# Proteome of Plasmodium falciparum SKP1-HA DiCre blood-stage parasites (DMSO control, 24 h) (rows 1–250 of 3500)

Asexual blood-stage Plasmodium falciparum 3D7 parasites were grown in human erythrocytes. These parasites carry a HA-tagged, loxP-flanked copy of SKP1, an adaptor of SCF-type Cullin-RING ubiquitin ligases, that can be excised by rapamycin-activated DiCre recombinase. This sample is the DMSO vehicle control collected at the 24 h time point. Parasites were released from host cells with saponin, and the search covered parasite proteins only.

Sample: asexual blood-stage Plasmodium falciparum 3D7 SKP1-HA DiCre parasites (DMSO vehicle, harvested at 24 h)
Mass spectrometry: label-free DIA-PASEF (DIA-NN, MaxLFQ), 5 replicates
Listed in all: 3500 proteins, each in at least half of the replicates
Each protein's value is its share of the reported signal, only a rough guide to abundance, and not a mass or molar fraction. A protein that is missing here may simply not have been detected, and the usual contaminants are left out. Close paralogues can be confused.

rank	gene_name	description	amount (%)	found_in
1	PF3D7_1357000	Elongation factor 1-alpha	1.1	5/5
2	PF3D7_0617800	Histone H2A	1	5/5
3	PF3D7_1105400	40S ribosomal protein S4	0.93	5/5
4	PF3D7_0714000	Histone H2B	0.76	5/5
5	OAT	Ornithine aminotransferase	0.72	5/5
6	PF3D7_1012400	Hypoxanthine phosphoribosyltransferase	0.71	5/5
7	PF3D7_1105000	Histone H4	0.71	5/5
8	PF3D7_1324900	L-lactate dehydrogenase	0.7	5/5
9	PF3D7_1105100	Histone H2B	0.69	5/5
10	ALBA1	DNA/RNA-binding protein ALBA1	0.67	5/5
11	PF3D7_0320900	Histone H2A	0.65	5/5
12	PF3D7_0102200	Ring-infected erythrocyte surface antigen	0.63	5/5
13	PF3D7_0818900	Heat shock 70 kDa protein	0.6	5/5
14	ENO	Enolase	0.59	5/5
15	PF3D7_1121600	Exported protein 1	0.58	5/5
16	PF3D7_1370300	Membrane associated histidine-rich protein 1	0.58	5/5
17	PF3D7_1462800	Glyceraldehyde-3-phosphate dehydrogenase	0.58	5/5
18	PF3D7_1126200	40S ribosomal protein S18, putative	0.56	5/5
19	PF3D7_0316800	40S ribosomal protein S15A, putative	0.52	5/5
20	PF3D7_0422400	40S ribosomal protein S19	0.52	5/5
21	PGK	Phosphoglycerate kinase	0.51	5/5
22	PF3D7_0708400	Heat shock protein 90	0.51	5/5
23	PF3D7_0827900	Protein disulfide-isomerase	0.5	5/5
24	PF3D7_0507100	Large ribosomal subunit protein uL4	0.47	5/5
25	PF3D7_0917900	Endoplasmic reticulum chaperone BIP	0.47	5/5
26	PF3D7_0322000	Peptidyl-prolyl cis-trans isomerase	0.47	5/5
27	PF3D7_0401800	Plasmodium RESA N-terminal domain-containing protein	0.44	5/5
28	PF3D7_0520000	40S ribosomal protein S9, putative	0.43	5/5
29	PF3D7_0719700	40S ribosomal protein S10, putative	0.43	5/5
30	PF3D7_1323100	60S ribosomal protein L6, putative	0.43	5/5
31	PF3D7_1117700	GTP-binding nuclear protein	0.42	5/5
32	PF3D7_1468700	RNA helicase	0.42	5/5
33	PF3D7_1465900	40S ribosomal protein S3	0.41	5/5
34	PF3D7_0501200	Parasite-infected erythrocyte surface protein	0.41	5/5
35	PF3D7_1471100	Exported protein 2	0.41	5/5
36	PF3D7_1027800	60S ribosomal protein L3	0.4	5/5
37	PF3D7_1441200	60S ribosomal protein L1, putative	0.39	5/5
38	RPS3A	Small ribosomal subunit protein eS1	0.39	5/5
39	PF3D7_1358800	40S ribosomal protein S15	0.39	5/5
40	PF3D7_0618300	60S ribosomal protein L27a, putative	0.39	5/5
41	PF3D7_1120100	Phosphoglycerate mutase	0.39	5/5
42	PMT	Phosphoethanolamine N-methyltransferase	0.38	5/5
43	PF3D7_1144000	40S ribosomal protein S21	0.37	5/5
44	PF3D7_0517000	60S ribosomal protein L12, putative	0.37	5/5
45	PF3D7_0626800	Pyruvate kinase	0.37	5/5
46	PF3D7_0500800	Mature parasite-infected erythrocyte surface antigen	0.36	5/5
47	PF3D7_0821700	Large ribosomal subunit protein eL22	0.35	5/5
48	PF3D7_0919000	Nucleosome assembly protein	0.34	5/5
49	PF3D7_1338200	60S ribosomal protein L6, putative	0.34	5/5
50	PF3D7_1447000	Small ribosomal subunit protein uS5	0.34	5/5
51	PF3D7_1134000	Heat shock protein 70	0.34	5/5
52	RPS2	Small ribosomal subunit protein uS2	0.33	5/5
53	PF3D7_0813300	Nucleoplasmin-like domain-containing protein	0.33	5/5
54	PF3D7_1451100	Elongation factor 2	0.33	5/5
55	PF3D7_1309100	60S ribosomal protein L24, putative	0.33	5/5
56	PF3D7_1222300	Endoplasmin, putative	0.33	5/5
57	ALBA3	Endonuclease ALBA3	0.33	5/5
58	PF3D7_1011800	PRE-binding protein	0.33	5/5
59	PF3D7_1317800	40S ribosomal protein S19	0.32	5/5
60	PF3D7_1365900	Ubiquitin-60S ribosomal protein L40	0.32	5/5
61	FP2A	Falcipain-2a	0.32	5/5
62	PF3D7_1351400	Large ribosomal subunit protein uL22	0.31	5/5
63	PF3D7_1456800	H(+)-exporting diphosphatase	0.31	5/5
64	PF3D7_1342000	40S ribosomal protein S6	0.31	5/5
65	PF3D7_1408600	40S ribosomal protein S8	0.31	5/5
66	PF3D7_0415900	Ribosomal protein L15	0.3	5/5
67	PF3D7_0936800	Plasmodium RESA N-terminal domain-containing protein	0.3	5/5
68	PF3D7_1341200	60S ribosomal protein L18a	0.3	5/5
69	FBPA	Fructose-bisphosphate aldolase	0.29	5/5
70	PF3D7_0519400	40S ribosomal protein S24	0.29	5/5
71	14-3-3I	14-3-3 protein I	0.29	5/5
72	PF3D7_1130200	60S acidic ribosomal protein P0	0.29	5/5
73	PF3D7_0702400	Small exported membrane protein 1	0.29	5/5
74	PF3D7_1424100	60S ribosomal protein L5, putative	0.29	5/5
75	PF3D7_0516200	40S ribosomal protein S11	0.29	5/5
76	PF3D7_1352500	Thioredoxin-related protein, putative	0.28	5/5
77	PF3D7_1103100	60S acidic ribosomal protein P1, putative	0.28	5/5
78	PF3D7_1203700	Nucleosome assembly protein	0.28	5/5
79	RPS12	Small ribosomal subunit protein eS12	0.28	5/5
80	PF3D7_1224300	Polyadenylate-binding protein	0.27	5/5
81	TPI	Triosephosphate isomerase	0.27	5/5
82	Pfs16	Parasitophorous vacuole membrane protein S16	0.27	5/5
83	PF3D7_0814000	60S ribosomal protein L13	0.27	5/5
84	PF3D7_1460700	60S ribosomal protein L27	0.27	5/5
85	PF3D7_0306900	40S ribosomal protein S23, putative	0.26	5/5
86	ALBA4	DNA/RNA-binding protein ALBA4	0.26	5/5
87	PF3D7_1104400	Thioredoxin-like mero protein	0.26	5/5
88	PF3D7_0614500	60S ribosomal protein L19	0.26	5/5
89	ACT1	Actin-1	0.26	5/5
90	PF3D7_1003500	Small ribosomal subunit protein uS10	0.26	5/5
91	PF3D7_1424400	60S ribosomal protein L7a	0.25	5/5
92	PMIII	Plasmepsin III	0.25	5/5
93	PF3D7_0922200	S-adenosylmethionine synthase	0.25	5/5
94	PF3D7_1426000	60S ribosomal protein L21	0.24	5/5
95	PF3D7_1414300	60S ribosomal protein L10, putative	0.24	5/5
96	PF3D7_1242700	40S ribosomal protein S17, putative	0.24	5/5
97	PF3D7_1229400	L-dopachrome isomerase	0.24	5/5
98	MAL3P3.19	Large ribosomal subunit protein P2	0.24	5/5
99	M1AAP	Aminopeptidase N	0.24	5/5
100	PF3D7_1037300	ADP/ATP translocase	0.23	5/5
101	PF3D7_0710600	60S ribosomal protein L34	0.23	5/5
102	ADA	Adenosine deaminase	0.23	5/5
103	P113	Surface protein P113	0.23	5/5
104	PF3D7_1331800	60S ribosomal protein L23, putative	0.23	5/5
105	ERC	Endoplasmic reticulum-resident calcium binding protein	0.22	5/5
106	PF3D7_0317600	40S ribosomal protein S11, putative	0.22	5/5
107	ALBA2	DNA/RNA-binding protein ALBA2	0.22	5/5
108	PF3D7_1407100	rRNA 2'-O-methyltransferase fibrillarin	0.22	5/5
109	PF3D7_0702500	Uncharacterized protein	0.22	5/5
110	LAP	Leucine aminopeptidase	0.22	5/5
111	PF3D7_1302800	40S ribosomal protein S7	0.21	5/5
112	PF3D7_0601200	Pfmc-2TM Maurer's cleft two transmembrane protein	0.21	5/5
113	pdx1	Pyridoxal 5'-phosphate synthase subunit Pdx1	0.21	5/5
114	PF3D7_0619400	Cell division cycle protein 48 homologue, putative	0.21	5/5
115	PF3D7_0516900	60S ribosomal protein L2	0.2	5/5
116	PF3D7_1004000	60S ribosomal protein L13, putative	0.2	5/5
117	PF3D7_1338300	Elongation factor 1-gamma, putative	0.2	5/5
118	PF3D7_1431700	60S ribosomal protein L14, putative	0.2	5/5
119	PF3D7_1006800	Single-strand telomeric DNA-binding protein GBP2, putative	0.2	5/5
120	PF3D7_0915400	Probable ATP-dependent 6-phosphofructokinase	0.2	5/5
121	PF3D7_1346100	Protein transport protein SEC61 subunit alpha	0.2	5/5
122	PF3D7_1129100	Parasitophorous vacuolar protein 1	0.2	5/5
123	PF3D7_1325100	ribose-phosphate diphosphokinase	0.2	5/5
124	PF3D7_0424600	Plasmodium RESA N-terminal domain-containing protein	0.19	5/5
125	PF3D7_1142500	60S ribosomal protein L28	0.19	5/5
126	PF3D7_1123900	H/ACA ribonucleoprotein complex subunit 2	0.19	5/5
127	PF3D7_0925900	Parasitophorous vacuolar protein 5, putative	0.19	5/5
128	PF3D7_0610400	Histone H3	0.19	5/5
129	PF3D7_0935900	Ring-exported protein 1	0.18	5/5
130	PF3D7_1453700	HSP90 co-chaperone p23	0.18	5/5
131	PF3D7_1341300	60S ribosomal protein L18-2, putative	0.18	5/5
132	AK1	Adenylate kinase 1	0.18	5/5
133	PF3D7_0523000	Multidrug resistance protein 1	0.18	5/5
134	PF3D7_0608700	T-complex protein 1 subunit zeta	0.18	5/5
135	PF3D7_1436300	Translocon component PTEX150	0.18	5/5
136	PF3D7_1434800	Mitochondrial acidic protein MAM33, putative	0.18	5/5
137	PF3D7_0307200	60S ribosomal protein L7, putative	0.17	5/5
138	PF3D7_0617200	Nuclear segregation protein	0.17	5/5
139	PF3D7_1142600	60S ribosomal protein L35ae, putative	0.17	5/5
140	PF10_0084	Tubulin beta chain	0.17	5/5
141	PF3D7_0306800	CCT-beta	0.17	5/5
142	PMI	Plasmepsin I	0.17	5/5
143	PF3D7_0708800	Heat shock protein 110	0.17	5/5
144	PMII	Plasmepsin II	0.17	5/5
145	MSP1	Merozoite surface protein 1	0.17	5/5
146	NT1	Nucleoside transporter 1	0.17	5/5
147	PF3D7_1410400	Rhoptry-associated protein 1	0.17	5/5
148	RhopH3	High molecular weight rhoptry protein 3	0.16	5/5
149	PF3D7_1219100	Clathrin heavy chain	0.16	5/5
150	PF3D7_0826700	Receptor for activated c kinase	0.16	5/5
151	RhopH2	High molecular weight rhoptry protein 2	0.15	5/5
152	PF3D7_0525100	Long-chain-fatty-acid--CoA ligase	0.15	5/5
153	PF3D7_0903900	60S ribosomal protein L32	0.15	5/5
154	PF3D7_1015600	Heat shock protein 60	0.15	5/5
155	PF3D7_1130100	60S ribosomal protein L38	0.15	5/5
156	PF3D7_1117300	Uncharacterized protein	0.15	5/5
157	PF3D7_1027300	Peroxiredoxin	0.15	5/5
158	ACT2	Actin-2	0.15	5/5
159	PF3D7_1202900	High mobility group protein B1	0.15	5/5
160	ARF1	ADP-ribosylation factor 1	0.15	5/5
161	APP	Aminopeptidase P	0.14	5/5
162	GBP130	Glycophorin-binding protein 130	0.14	5/5
163	PF3D7_0402000	Plasmodium RESA N-terminal domain-containing protein	0.14	5/5
164	AQP	Aquaglyceroporin	0.14	5/5
165	PF3D7_1308300	40S ribosomal protein S27	0.14	5/5
166	PF3D7_1237700	TMEM205-like domain-containing protein	0.14	5/5
167	PF3D7_1116800	Heat shock protein 101	0.14	5/5
168	PF3D7_1432100	Voltage-dependent anion-selective channel protein, putative	0.14	5/5
169	PF3D7_1208300	Acyl carrier protein, mitochondrial, putative	0.14	5/5
170	PF3D7_1105800	Uncharacterized protein	0.14	5/5
171	PF3D7_0935800	Cytoadherence linked asexual protein 9	0.14	5/5
172	PF3D7_0312800	60S ribosomal protein L26, putative	0.13	5/5
173	PF3D7_1359400	CUGBP Elav-like family member 1	0.13	5/5
174	PF3D7_1461300	40S ribosomal protein S28e, putative	0.13	5/5
175	PF3D7_1130400	26S protease regulatory subunit 6A, putative	0.13	5/5
176	PF3D7_0813900	40S ribosomal protein S16, putative	0.13	5/5
177	PF3D7_1232100	60 kDa chaperonin	0.13	5/5
178	PF3D7_1033400	Haloacid dehalogenase-like hydrolase	0.13	5/5
179	PMIV	Plasmepsin IV	0.13	5/5
180	PF3D7_0532300	Plasmodium RESA N-terminal domain-containing protein	0.13	5/5
181	DPAP1	Dipeptidyl aminopeptidase 1	0.13	5/5
182	PF3D7_1437900	HSP40, subfamily A	0.13	5/5
183	PF3D7_0916700	RNA-binding protein musashi, putative	0.13	5/5
184	PNP	Purine nucleoside phosphorylase	0.13	5/5
185	PF3D7_1201000	Plasmodium RESA N-terminal domain-containing protein	0.13	5/5
186	PF3D7_1118200	Heat shock protein 90, putative	0.13	5/5
187	PF3D7_0823200	RNA-binding protein, putative	0.12	5/5
188	TRX2	Thioredoxin 2	0.12	5/5
189	PF3D7_1421200	40S ribosomal protein S25	0.12	5/5
190	PF3D7_0209800	RNA helicase	0.12	5/5
191	PF3D7_0108500	ELM2 domain-containing protein	0.12	5/5
192	PF3D7_1010300	Succinate dehydrogenase subunit 4, putative	0.12	4/5
193	PF3D7_1444300	1-acyl-sn-glycerol-3-phosphate acyltransferase, putative	0.12	5/5
194	PF3D7_1206200	Eukaryotic translation initiation factor 3 subunit C	0.12	5/5
195	PF3D7_1323400	60S ribosomal protein L23	0.12	5/5
196	PF3D7_0913200	Elongation factor 1-beta	0.12	5/5
197	PF3D7_0815600	Eukaryotic translation initiation factor 3 subunit G	0.12	5/5
198	PF3D7_0627500	Protein DJ-1	0.12	5/5
199	PF3D7_0914700	Major facilitator superfamily-related transporter, putative	0.12	5/5
200	PF3D7_1115600	Peptidyl-prolyl cis-trans isomerase	0.12	5/5
201	PF3D7_1002400.2	Transformer-2 protein homolog beta, putative	0.12	5/5
202	PF3D7_1129900	Major facilitator superfamily-related transporter, putative	0.11	5/5
203	PF3D7_0923900	Polyadenylate-binding protein 2, putative	0.11	5/5
204	PF14_0257	Acidic leucine-rich nuclear phosphoprotein 32-related protein	0.11	5/5
205	PF3D7_1109900	60S ribosomal protein L36	0.11	5/5
206	PF3D7_1004400	RNA-binding protein, putative	0.11	5/5
207	PF3D7_1129000	Spermidine synthase	0.11	5/5
208	PF3D7_0721600	40S ribosomal protein S5, putative	0.11	5/5
209	PF3D7_0831400	Plasmodium RESA N-terminal domain-containing protein	0.11	5/5
210	PF3D7_0302200	Cytoadherence linked asexual protein 3.2	0.11	5/5
211	PF11_0207	Uncharacterized protein PF3D7_1120000	0.11	5/5
212	ATP4	P-type sodium-transporting ATPase4	0.11	5/5
213	PF3D7_0810800	Hydroxymethyldihydropterin pyrophosphokinase-dihydropteroate synthase	0.11	5/5
214	PF3D7_0936000	Ring-exported protein 2	0.11	5/5
215	PF3D7_1436000	Glucose-6-phosphate isomerase	0.11	5/5
216	Q8IAM2		0.11	5/5
217	PF3D7_1033200	Early transcribed membrane protein 10.2	0.1	5/5
218	PF3D7_0624000	Phosphotransferase	0.1	5/5
219	PF3D7_1357800	T-complex protein 1 subunit delta	0.1	5/5
220	PF3D7_1124700	GrpE protein homolog	0.1	5/5
221	PF3D7_0406100	Vacuolar proton pump subunit B	0.1	5/5
222	PF3D7_1416500	Glutamate dehydrogenase	0.1	5/5
223	PF3D7_0817900	High mobility group protein B2	0.1	5/5
224	PFE1050w	Adenosylhomocysteinase	0.1	5/5
225	PF3D7_1419700	eIF3h C-terminal domain-containing protein	0.1	5/5
226	PF3D7_0517300	Serine/arginine-rich splicing factor 1	0.1	5/5
227	PF3D7_0315100	Eukaryotic translation initiation factor 4E	0.1	5/5
228	PF3D7_0517700	Eukaryotic translation initiation factor 3 subunit B	0.099	5/5
229	PF3D7_0320300	T-complex protein 1 subunit epsilon	0.098	5/5
230	PF3D7_0524000	Karyopherin beta	0.098	5/5
231	PF3D7_0831700	Heat shock 70 kDa protein	0.098	5/5
232	PF3D7_0716800	Eukaryotic translation initiation factor 3 subunit I	0.097	5/5
233	PF3D7_1404900	Uncharacterized protein	0.096	5/5
234	PF3D7_1204300	Eukaryotic translation initiation factor 5A	0.095	5/5
235	GAP50	Glideosome-associated protein 50	0.095	5/5
236	PF3D7_0105200	Heptatricopeptide repeat and RAP domain-containing protein, putative	0.095	5/5
237	PF3D7_0608500	Proteasome subunit alpha type-2	0.095	5/5
238	PF3D7_1124900	60S ribosomal protein L35, putative	0.094	4/5
239	PF3D7_0512600	Ras-related protein Rab-1B	0.094	5/5
240	PF3D7_0319600	Elongation factor 1-delta, putative	0.094	5/5
241	PF3D7_1108700	DnaJ homolog subfamily C member 16	0.093	5/5
242	Q8IL80		0.093	5/5
243	PF3D7_1344200	Endoplasmic reticulum chaperone GRP170	0.093	5/5
244	PF3D7_1412300	Nuclear transport factor 2	0.093	5/5
245	PF3D7_0807300	Ras-related protein Rab-18	0.092	5/5
246	PF3D7_0721100	Uncharacterized protein	0.092	5/5
247	PF07_0047	Putative cell division cycle ATPase	0.091	5/5
248	PF3D7_1252100	Rhoptry neck protein 3	0.091	5/5
249	PF3D7_1439800	Vesicle-associated membrane protein, putative	0.09	5/5
250	PF3D7_0503800	60S ribosomal protein L31	0.09	5/5

The top of the list is the standard core of a growing parasite: elongation factor 1-alpha, histones, ribosomal proteins and glycolytic enzymes such as lactate dehydrogenase, enolase and GAPDH. Exported proteins that sit at the parasitophorous vacuole or in the host cell, including RESA, MAHRP1, EXP1 and EXP2, also rank high. Human erythrocyte proteins were not searched for, so haemoglobin does not appear.